== Homo sapiens TATA box-binding protein-associated factor RNA polymerase I subunit D (TAF1D) [Q9H5J8] ==

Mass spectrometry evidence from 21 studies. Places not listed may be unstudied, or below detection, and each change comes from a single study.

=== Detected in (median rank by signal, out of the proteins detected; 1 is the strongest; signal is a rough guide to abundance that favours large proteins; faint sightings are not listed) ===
  VL-17A cells: rank 4000 of 6100 (1 study)
  SUM159PT cells: rank 4400 of 6400 (1 study)
  HepG2 cells: rank 5500 of 8200 (1 study)
  embryoid bodies: rank 6500 of 9500 (1 study)
  iPSC-derived cardiomyocytes: rank 7500 of 11000 (1 study)

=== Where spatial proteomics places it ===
  nucleus: NCI-H1568 cells, NCI-H1975 cells, NCI-H2009 cells, NCI-H727 cells, HEK293 cells
  high-density nucleosol, including ribosome: HCC827 cells, MCF7 cells, NCI-H322 cells, U251 cells

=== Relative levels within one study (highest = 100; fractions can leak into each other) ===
  MOLT-16 cells 100, Jurkat cells 89, A3 cells 87, SEM cells 86, down to TALL-104 cells 31

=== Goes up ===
  human HCT116 cells with auxin-inducible degron-tagged UPF1; auxin-induced UPF1 depletion (6 h) vs DMSO: 4.1-fold (n=4)
  human HCT116 cells with auxin-inducible degron-tagged UPF1; auxin-induced UPF1 depletion (12 h) vs DMSO: 3.7-fold (n=3)
  human HCT116 cells with auxin-inducible degron-tagged UPF1; auxin-induced UPF1 depletion (15 h) vs DMSO: 3.8-fold (n=5)
  human HCT116 cells with auxin-inducible degron-tagged UPF1; auxin-induced UPF1 depletion (18 h) vs DMSO: 4-fold (n=5)
  human HCT116 cells with auxin-inducible degron-tagged UPF1; auxin-induced UPF1 depletion (24 h) vs DMSO: 2.4-fold (n=4)
  human induced pluripotent stem cells 201B7 vs human dermal fibroblasts HDF1388 in culture; iPSC 201B7 vs parental dermal fibroblasts: quantified only in iPSC (n=3)

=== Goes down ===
  human HEK293T cells; chronic heat stress 39 °C for 4 days vs 37 °C, wild type: 1.9-fold (n=3)
  human HEK293T cells; chronic heat stress 39 °C for 4 days vs 37 °C, Hsp90α knockout: 1.7-fold (n=3)
  H9 human embryonic stem cells differentiating into induced neurons by NGN2 induction; day 12 vs day 0 of neuronal differentiation: 1.5-fold (n=2)

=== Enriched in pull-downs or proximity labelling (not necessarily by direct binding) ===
  RNA pull-downs from nuclear extract of human cultured cells; AMANZI G RNA pull-down vs sense control RNA pull-down: 2.8-fold (n=3)
  anti-GFP pull-downs from nuclear extracts of human K562 cells; GFP-LSD1 pull-down vs control pull-down: quantified only in GFP-LSD1 (n=3)

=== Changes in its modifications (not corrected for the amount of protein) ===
  S138 phosphorylation (Q9H5J8): human cardiac myocytes (HCM) in culture; 10% serum (10 min) vs untreated: 8.6-fold lower (n=4)
  S138 phosphorylation (Q9H5J8): human PANC-1 pancreatic carcinoma cells; vvDD-IL2 vaccinia virus infection vs mock: 1.4-fold lower (n=4)
  S138 phosphorylation (Q9H5J8): human retinal pigment epithelial cells; okadaic acid vs untreated: 1.6-fold higher (n=3)
  S138 phosphorylation (Q9H5J8): human RPE-1 retinal pigment epithelial cells; DYRK1A(WT)-SFB overexpression vs parental: 2.3-fold lower (n=4)
  S138 phosphorylation (Q9H5J8): human RPE-1 retinal pigment epithelial cells; kinase-dead DYRK1A(K188R)-SFB vs wild-type DYRK1A-SFB overexpression: 2.2-fold higher (n=4)
  S234 phosphorylation (Q9H5J8): human pluripotent stem cells differentiating into cerebral organoids; 8 days vs 0 min of differentiation: 1.6-fold lower (n=4)
  S40 phosphorylation (Q9H5J8): human NCI-H358 lung cancer cells; MRTX1257 (72 h) vs DMSO: 1.5-fold lower (n=4)